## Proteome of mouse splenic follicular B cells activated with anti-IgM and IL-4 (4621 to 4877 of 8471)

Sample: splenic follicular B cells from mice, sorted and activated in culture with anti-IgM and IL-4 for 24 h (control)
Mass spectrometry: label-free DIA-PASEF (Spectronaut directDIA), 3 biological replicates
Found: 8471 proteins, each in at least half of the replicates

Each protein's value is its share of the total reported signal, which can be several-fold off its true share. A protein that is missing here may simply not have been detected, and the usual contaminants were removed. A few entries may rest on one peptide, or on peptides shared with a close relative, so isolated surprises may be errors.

| gene | description | amount (ppm) |
| --- | --- | --- |
| Pithd1 | PITH domain-containing protein 1 | 17 |
| Esco1 | N-acetyltransferase ESCO1 | 17 |
| Pex1 | Peroxisomal ATPase PEX1 | 17 |
| Sergef | Secretion-regulating guanine nucleotide exchange factor | 17 |
| Enpp1 | Ectonucleotide pyrophosphatase/phosphodiesterase family member 1 | 17 |
| Ptpn18 | Tyrosine-protein phosphatase non-receptor type 18 | 17 |
| Dcakd | Dephospho-CoA kinase domain-containing protein | 17 |
| Prrc2b | Protein PRRC2B | 17 |
| Otud5 | OTU domain-containing protein 5 | 17 |
| Cd1d1 | Antigen-presenting glycoprotein CD1d1 | 17 |
| Fah | Fumarylacetoacetase | 17 |
| Atp11b | Phospholipid-transporting ATPase IF | 17 |
| Fam32a | Protein FAM32A | 17 |
| Orc2 | Origin recognition complex subunit 2 | 17 |
| Zmynd11 | Zinc finger MYND domain-containing protein 11 | 17 |
| Plaat3 | Phospholipase A and acyltransferase 3 | 17 |
| Pot1 | Protection of telomeres protein 1 | 17 |
| Ndor1 | NADPH-dependent diflavin oxidoreductase 1 | 17 |
| Znf830 | Zinc finger protein 830 | 17 |
| Irak1 | Interleukin-1 receptor-associated kinase 1 | 17 |
| Wrap53 | Telomerase Cajal body protein 1 | 17 |
| Tnrc6c | Trinucleotide repeat-containing gene 6C protein | 17 |
| Ifrd1 | Interferon-related developmental regulator 1 | 17 |
| Arel1 | Apoptosis-resistant E3 ubiquitin protein ligase 1 | 17 |
| Coil | Coilin | 17 |
| Bcor | BCL-6 corepressor | 17 |
| Trim32 | E3 ubiquitin-protein ligase TRIM32 | 17 |
| Ube2r2 | Ubiquitin-conjugating enzyme E2 R2 | 17 |
| Amacr | Alpha-methylacyl-CoA racemase | 17 |
| Eif2ak3 | Eukaryotic translation initiation factor 2-alpha kinase 3 | 17 |
| Phrf1 | PHD and RING finger domain-containing protein 1 | 17 |
| Bbx | HMG box transcription factor BBX | 17 |
| B3GNT2 | N-acetyllactosaminide beta-1,3-N-acetylglucosaminyltransferase 2 | 17 |
| Sun1 | SUN domain-containing protein 1 | 17 |
| Hdac8 | Histone deacetylase 8 | 17 |
| Mier1 | Mesoderm induction early response protein 1 | 17 |
| Abr | Active breakpoint cluster region-related protein | 17 |
| Recql5 | ATP-dependent DNA helicase Q5 | 17 |
| Mrps21 | Small ribosomal subunit protein bS21m | 17 |
| Crtc3 | CREB-regulated transcription coactivator 3 | 17 |
| Tma16 | Translation machinery-associated protein 16 | 17 |
| Kyat1 | Kynurenine--oxoglutarate transaminase 1 | 17 |
| Mtf2 | Metal-response element-binding transcription factor 2 | 17 |
| Cnot7 | CCR4-NOT transcription complex subunit 7 | 17 |
| Flcn | Folliculin | 17 |
| Zfp62 | Zinc finger protein 62 | 17 |
| Kmt2c | Histone-lysine N-methyltransferase 2C | 17 |
| Rpl35 | Large ribosomal subunit protein uL29 | 17 |
| Mapk8 | Mitogen-activated protein kinase 8 | 17 |
| Unk | RING finger protein unkempt homolog | 17 |
| Abhd10 | Palmitoyl-protein thioesterase ABHD10, mitochondrial | 17 |
| Tgfbr2 | TGF-beta receptor type-2 | 17 |
| Slc25a13 | Electrogenic aspartate/glutamate antiporter SLC25A13, mitochondrial | 17 |
| Zgpat | Zinc finger CCCH-type with G patch domain-containing protein | 17 |
| Dym | Dymeclin | 17 |
| Tent2 | Poly(A) RNA polymerase GLD2 | 17 |
| Rgl2 | Ral guanine nucleotide dissociation stimulator-like 2 | 17 |
| Bloc1s4 | Biogenesis of lysosome-related organelles complex 1 subunit 4 | 17 |
| Inpp4b | Type II inositol 3,4-bisphosphate 4-phosphatase | 17 |
| Rnf220 | E3 ubiquitin-protein ligase Rnf220 | 17 |
| Creg1 | Protein CREG1 | 17 |
| Med25 | Mediator of RNA polymerase II transcription subunit 25 | 17 |
| Ap4e1 | AP-4 complex subunit epsilon-1 | 17 |
| Cwc15 | Spliceosome-associated protein CWC15 homolog | 17 |
| Chaf1b | Chromatin assembly factor 1 subunit B | 17 |
| Cwc25 | Pre-mRNA-splicing factor CWC25 homolog | 17 |
| Mrpl40 | Large ribosomal subunit protein mL40 | 17 |
| Zc3h3 | Zinc finger CCCH domain-containing protein 3 | 17 |
| Taco1 | Translational activator of cytochrome c oxidase 1 | 17 |
| Fndc3a | Fibronectin type-III domain-containing protein 3A | 17 |
| Ankmy2 | Ankyrin repeat and MYND domain-containing protein 2 | 17 |
| Adat3 | Probable inactive tRNA-specific adenosine deaminase-like protein 3 | 17 |
| Ecsit | Evolutionarily conserved signaling intermediate in Toll pathway, mitochondrial | 17 |
| Csad | Cysteine sulfinic acid decarboxylase | 17 |
| Mcl1 | Induced myeloid leukemia cell differentiation protein Mcl-1 homolog | 17 |
| Nanp | N-acylneuraminate-9-phosphatase | 17 |
| Tdrd3 | Tudor domain-containing protein 3 | 17 |
| Dennd5a | DENN domain-containing protein 5A | 17 |
| Hdac4 | Histone deacetylase 4 | 17 |
| Hdac5 | Histone deacetylase 5 | 16 |
| Tssc4 | U5 small nuclear ribonucleoprotein TSSC4 | 16 |
| Tigar | Fructose-2,6-bisphosphatase TIGAR | 16 |
| Rbsn | Rabenosyn-5 | 16 |
| Rnaseh2c | Ribonuclease H2 subunit C | 16 |
| Tab2 | TGF-beta-activated kinase 1 and MAP3K7-binding protein 2 | 16 |
| Alg9 | Alpha-1,2-mannosyltransferase ALG9 | 16 |
| Brwd3 | Bromodomain and WD repeat-containing protein 3 | 16 |
| Chmp1b2 | Charged multivesicular body protein 1B2 | 16 |
| Casp7 | Caspase-7 | 16 |
| Fkbp11 | Peptidyl-prolyl cis-trans isomerase FKBP11 | 16 |
| Stard10 | START domain-containing protein 10 | 16 |
| Trim26 | Tripartite motif-containing protein 26 | 16 |
| Kdm1b | Lysine-specific histone demethylase 1B | 16 |
| Amfr | E3 ubiquitin-protein ligase AMFR | 16 |
| Cpsf4 | Cleavage and polyadenylation specificity factor subunit 4 | 16 |
| Dck | Deoxycytidine kinase | 16 |
| Zbtb11 | Zinc finger and BTB domain-containing protein 11 | 16 |
| Pnpla2 | Patatin-like phospholipase domain-containing protein 2 | 16 |
| Hlcs | Biotin--protein ligase | 16 |
| Arhgap12 | Rho GTPase-activating protein 12 | 16 |
| Ensa | Alpha-endosulfine | 16 |
| Fam3a | Protein FAM3A | 16 |
| Flot2 | Flotillin-2 | 16 |
| Zbtb21 | E9Q3Zinc finger and BTB domain containing 21 | 16 |
| Mterf2 | Transcription termination factor 2, mitochondrial | 16 |
| Appbp2 | Amyloid protein-binding protein 2 | 16 |
| Tsr2 | Pre-rRNA-processing protein TSR2 homolog | 16 |
| Scn4a | Sodium channel protein type 4 subunit alpha | 16 |
| Mob3a | MOB kinase activator 3A | 16 |
| Tkfc | Triokinase/FMN cyclase | 16 |
| Ap4b1 | AP-4 complex subunit beta-1 | 16 |
| Dgke | Diacylglycerol kinase epsilon | 16 |
| Tmc6 | Transmembrane channel-like protein 6 | 16 |
| Ube2f | NEDD8-conjugating enzyme UBE2F | 16 |
| Pstpip1 | Proline-serine-threonine phosphatase-interacting protein 1 | 16 |
| Baiap2 | BAR/IMD domain-containing adapter protein 2 | 16 |
| S100a4 | Protein S100-A4 | 16 |
| Nagpa | N-acetylglucosamine-1-phosphodiester alpha-N-acetylglucosaminidase | 16 |
| Eif4ebp2 | Eukaryotic translation initiation factor 4E-binding protein 2 | 16 |
| Mrps35 | Small ribosomal subunit protein mS35 | 16 |
| Dnajb4 | DnaJ homolog subfamily B member 4 | 16 |
| Tgfbrap1 | Transforming growth factor-beta receptor-associated protein 1 | 16 |
| Lgmn | Legumain | 16 |
| Tdp2 | Tyrosyl-DNA phosphodiesterase 2 | 16 |
| Dhrs11 | Dehydrogenase/reductase SDR family member 11 | 16 |
| Tubgcp5 | Gamma-tubulin complex component 5 | 16 |
| Slc35b2 | Adenosine 3'-phospho 5'-phosphosulfate transporter 1 | 16 |
| Prcc | Q9Papillary Renal Cell carcinoma (Translocation-associated) | 16 |
| Fmo5 | Flavin-containing monooxygenase 5 | 16 |
| Shq1 | Protein SHQ1 homolog | 16 |
| Atg16l1 | Autophagy-related protein 16-1 | 16 |
| Map3k8 | Mitogen-activated protein kinase kinase kinase 8 | 16 |
| Txlng | Gamma-taxilin | 16 |
| Gipc1 | PDZ domain-containing protein GIPC1 | 16 |
| Runx3 | Runt-related transcription factor 3 | 16 |
| Pex6 | Peroxisomal ATPase PEX6 | 16 |
| Rdh13 | Retinol dehydrogenase 13 | 16 |
| Nxt1 | NTF2-related export protein 1 | 16 |
| Exoc6b | Exocyst complex component 6B | 16 |
| Zmym3 | Zinc finger MYM-type protein 3 | 16 |
| Ccdc124 | Coiled-coil domain-containing protein 124 | 16 |
| Pms1 | Q8PMS1 homolog 1, mismatch repair system component | 16 |
| Ppp2r3c | Serine/threonine-protein phosphatase 2A regulatory subunit B'' subunit gamma | 16 |
| Kri1 | Protein KRI1 homolog | 16 |
| Smcr8 | Guanine nucleotide exchange protein SMCR8 | 16 |
| Taf1c | TATA box-binding protein-associated factor RNA polymerase I subunit C | 16 |
| Gpn2 | GPN-loop GTPase 2 | 16 |
| Fbxl20 | F-box/LRR-repeat protein 20 | 16 |
| Cd19 | B-lymphocyte antigen CD19 | 16 |
| Extl3 | Exostosin-like 3 | 16 |
| Cd72 | B-cell differentiation antigen CD72 | 16 |
| Hirip3 | HIRA-interacting protein 3 | 16 |
| Prcp | Lysosomal Pro-X carboxypeptidase | 16 |
| Ssh2 | Protein phosphatase Slingshot homolog 2 | 16 |
| Adissp | Adipose-secreted signaling protein | 16 |
| Pitpnm2 | Membrane-associated phosphatidylinositol transfer protein 2 | 16 |
| Wbp4 | WW domain-binding protein 4 | 16 |
| Pdcl | Phosducin-like protein | 16 |
| Med8 | Mediator of RNA polymerase II transcription subunit 8 | 16 |
| Klhdc2 | Kelch domain-containing protein 2 | 16 |
| Nkiras2 | NF-kappa-B inhibitor-interacting Ras-like protein 2 | 16 |
| Fcrl1 | Fc receptor-like protein 1 | 16 |
| Alg8 | Dolichyl pyrophosphate Glc1Man9GlcNAc2 alpha-1,3-glucosyltransferase | 16 |
| Kbtbd7 | G5E8Kelch repeat and BTB (POZ) domain containing 7 | 16 |
| Brf2 | Transcription factor IIIB 50 kDa subunit | 16 |
| Armc6 | Armadillo repeat-containing protein 6 | 16 |
| Tor2a | Torsin-2A | 16 |
| Tfcp2 | Alpha-globin transcription factor CP2 | 16 |
| Nepro | Nucleolus and neural progenitor protein | 16 |
| Asb3 | Ankyrin repeat and SOCS box protein 3 | 16 |
| Mlst8 | Target of rapamycin complex subunit LST8 | 16 |
| Jagn1 | Protein jagunal homolog 1 | 16 |
| Edem3 | ER degradation-enhancing alpha-mannosidase-like protein 3 | 16 |
| Mrpl27 | Large ribosomal subunit protein bL27m | 16 |
| Faim | Fas apoptotic inhibitory molecule 1 | 16 |
| Scrn3 | Secernin-3 | 15 |
| Vps37b | Vacuolar protein sorting-associated protein 37B | 15 |
| Triobp | TRIO and F-actin-binding protein | 15 |
| Ctnnd2 | Catenin delta-2 | 15 |
| Eogt | EGF domain-specific O-linked N-acetylglucosamine transferase | 15 |
| Galnt6 | Polypeptide N-acetylgalactosaminyltransferase 6 | 15 |
| Soat1 | Sterol O-acyltransferase 1 | 15 |
| Prr12 | Proline-rich protein 12 | 15 |
| Tmem201 | Transmembrane protein 201 | 15 |
| S100pbp | S100P-binding protein | 15 |
| Spice1 | Spindle and centriole-associated protein 1 | 15 |
| Pex14 | Peroxisomal membrane protein PEX14 | 15 |
| Eef1akmt2 | EEF1A lysine methyltransferase 2 | 15 |
| Polr1f | DNA-directed RNA polymerase I subunit RPA43 | 15 |
| Polm | DNA-directed DNA/RNA polymerase mu | 15 |
| Nptn | Neuroplastin | 15 |
| Pms2 | Mismatch repair endonuclease PMS2 | 15 |
| Arfip2 | Arfaptin-2 | 15 |
| Sirt6 | NAD-dependent protein deacylase sirtuin-6 | 15 |
| Mgat2 | Alpha-1,6-mannosyl-glycoprotein 2-beta-N-acetylglucosaminyltransferase | 15 |
| Kdm4a | Lysine-specific demethylase 4A | 15 |
| Ggps1 | Geranylgeranyl pyrophosphate synthase | 15 |
| Ell | RNA polymerase II elongation factor ELL | 15 |
| Coa7 | Cytochrome c oxidase assembly factor 7 | 15 |
| Glipr2 | Golgi-associated plant pathogenesis-related protein 1 | 15 |
| Arhgef11 | Q68Rho guanine nucleotide exchange factor (GEF) 11 | 15 |
| Dot1l | H9Histone-lysine N-methyltransferase, H3 lysine-79 specific | 15 |
| Rabggtb | Geranylgeranyl transferase type-2 subunit beta | 15 |
| Eif1ad | Probable RNA-binding protein EIF1AD | 15 |
| Mark3 | MAP/microtubule affinity-regulating kinase 3 | 15 |
| Slc30a6 | Zinc transporter 6 | 15 |
| Rhot2 | Mitochondrial Rho GTPase 2 | 15 |
| Slamf6 | SLAM family member 6 | 15 |
| Gpn3 | GPN-loop GTPase 3 | 15 |
| Surf1 | Surfeit locus protein 1 | 15 |
| Haus1 | HAUS augmin-like complex subunit 1 | 15 |
| Slc7a6os | Probable RNA polymerase II nuclear localization protein SLC7A6OS | 15 |
| Ppif | Peptidyl-prolyl cis-trans isomerase F, mitochondrial | 15 |
| Smyd3 | Histone-lysine N-methyltransferase SMYD3 | 15 |
| Ldlr | Low-density lipoprotein receptor | 15 |
| Trim24 | Transcription intermediary factor 1-alpha | 15 |
| Mfsd10 | Major facilitator superfamily domain-containing protein 10 | 15 |
| Bltp2 | Bridge-like lipid transfer protein family member 2 | 15 |
| Pgs1 | CDP-diacylglycerol--glycerol-3-phosphate 3-phosphatidyltransferase, mitochondrial | 15 |
| Gramd4 | GRAM domain-containing protein 4 | 15 |
| Kat2a | Histone acetyltransferase KAT2A | 15 |
| Gabarapl2 | Gamma-aminobutyric acid receptor-associated protein-like 2 | 15 |
| Faap100 | Fanconi anemia core complex-associated protein 100 | 15 |
| Shkbp1 | SH3KBP1-binding protein 1 | 15 |
| Ntmt1 | N-terminal Xaa-Pro-Lys N-methyltransferase 1 | 15 |
| Urm1 | Ubiquitin-related modifier 1 | 15 |
| Selenoo | Protein adenylyltransferase SelO, mitochondrial | 15 |
| Ncoa6 | Nuclear receptor coactivator 6 | 15 |
| Acad11 | Acyl-CoA dehydrogenase family member 11 | 15 |
| Dennd2d | DENN domain-containing protein 2D | 15 |
| Dalrd3 | DALR anticodon-binding domain-containing protein 3 | 15 |
| Afg2b | ATPase family gene 2 protein homolog B | 15 |
| Cmss1 | Protein CMSS1 | 15 |
| Jarid2 | Protein Jumonji | 15 |
| Pex19 | Peroxisomal biogenesis factor 19 | 15 |
| Kiaa2013 | Uncharacterized protein KIAA2013 | 15 |
| Stau1 | Double-stranded RNA-binding protein Staufen homolog 1 | 15 |
| Egr2 | E3 SUMO-protein ligase EGR2 | 15 |
| Haus4 | HAUS augmin-like complex subunit 4 | 15 |
| Hmces | Abasic site processing protein HMCES | 15 |
| Ptcd1 | Pentatricopeptide repeat-containing protein 1, mitochondrial | 15 |
| Cep78 | Centrosomal protein of 78 kDa | 15 |
| Hs1bp3 | HCLS1-binding protein 3 | 15 |
| Lgals8 | Galectin-8 | 15 |
| Gdap2 | Ganglioside-induced differentiation-associated protein 2 | 15 |
| Ice1 | Little elongation complex subunit 1 | 15 |
| Phkb | Phosphorylase b kinase regulatory subunit beta | 15 |
| Hspa13 | Heat shock 70 kDa protein 13 | 15 |
| Gpalpp1 | GPALPP motifs-containing protein 1 | 15 |
| Gse1 | Genetic suppressor element 1 | 15 |
| Rnf181 | E3 ubiquitin-protein ligase RNF181 | 15 |
| Jmjd7 | Bifunctional peptidase and (3S)-lysyl hydroxylase Jmjd7 | 15 |
| Ap3s2 | AP-3 complex subunit sigma-2 | 15 |
| Mrpl49 | Large ribosomal subunit protein mL49 | 15 |
| Dnajc24 | DnaJ homolog subfamily C member 24 | 15 |
| Srgap2 | SLIT-ROBO Rho GTPase-activating protein 2 | 15 |
| Psen1 | Presenilin-1 | 15 |